## Bos taurus CAT (Catalase)

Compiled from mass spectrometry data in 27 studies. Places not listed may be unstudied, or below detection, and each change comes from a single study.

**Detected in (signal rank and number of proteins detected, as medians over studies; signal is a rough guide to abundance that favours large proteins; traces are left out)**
  liver  #1 of 720 (1 study)
  kidney  #16 of 5200 (1 study)
  rumen wall  #60 of 560 (1 study)
  rumen epithelium  #230 of 3000 (1 study)
  foodcrust  #79 of 230 (1 study)
  peripheral blood lymphocytes  #310 of 1900 (1 study)
  blood serum  #140 of 400 (1 study)
  granulosa cells  #480 of 4100 (1 study)
  arcuate nucleus  #510 of 4300 (1 study)
  testis  #520 of 4400 (1 study)
  corpus luteum  #350 of 1700 (1 study)
  MDBK cells  #530 of 3100 (1 study)
  anterior pituitary  #580 of 3800 (1 study)
  MDBK cells (Bos taurus with Caprine alphaherpesvirus 1)  #540 of 3100 (1 study)
  myoblasts  #810 of 4800 (1 study)
  submandibular gland  #670 of 3100 (1 study)
  skeletal muscle  #390 of 940 (1 study)
  cerebral cortex  #450 of 1200 (1 study)
  cumulus cells  #620 of 2100 (1 study)
  blastocyst  #770 of 2200 (2 studies, 630 to 910)
  soft palate epithelial cells (Bos taurus with Foot-and-mouth disease virus)  #870 of 2400 (1 study)
  oocytes  #580 of 840 (1 study)
  milk somatic cells  #920 of 1500 (1 study)

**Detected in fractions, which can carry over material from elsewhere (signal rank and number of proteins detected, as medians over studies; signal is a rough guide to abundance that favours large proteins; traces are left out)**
  liver, membranes  #1 of 1000 (1 study)
  fetal bovine serum, small extracellular vesicles  #28 of 800 (1 study)
  oviduct, decellularized extracellular matrix  #270 of 2500 (1 study)
  endometrium, decellularized extracellular matrix  #370 of 1900 (1 study)
  ovarian medulla, decellularized extracellular matrix  #420 of 2200 (1 study)
  ovarian cortex, decellularized extracellular matrix  #440 of 1900 (1 study)
  rod outer segments, membranes  #660 of 2900 (1 study)

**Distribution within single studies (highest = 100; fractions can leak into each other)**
  oviduct decellularized extracellular matrix 100, ovarian medulla decellularized extracellular matrix 63, endometrium decellularized extracellular matrix 62, ovarian cortex decellularized extracellular matrix 48

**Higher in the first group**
  conventional differentiation medium vs undifferentiated myoblasts in myoblast medium — primary bovine myoblast lines derived from skeletal muscle and expanded in culture — 1.4x (n=2)

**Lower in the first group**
  heat inactivation after EV depletion vs no heat inactivation — small extracellular vesicles isolated by ultracentrifugation from foetal bovine serum — 7.9x (n=3)
  heat inactivation after EV depletion vs heat inactivation before EV depletion — small extracellular vesicles isolated by ultracentrifugation from foetal bovine serum — 3.3x (n=3)

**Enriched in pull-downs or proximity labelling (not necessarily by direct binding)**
  anti-alpha4s pull-down vs OX8 control antibody pull-down — immunoprecipitates from bovine testis — 8.5x (n=4)

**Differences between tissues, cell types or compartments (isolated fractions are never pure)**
  endometrium vs oviduct — Bos taurus decellularized extracellular matrix — 1.6x lower (n=10)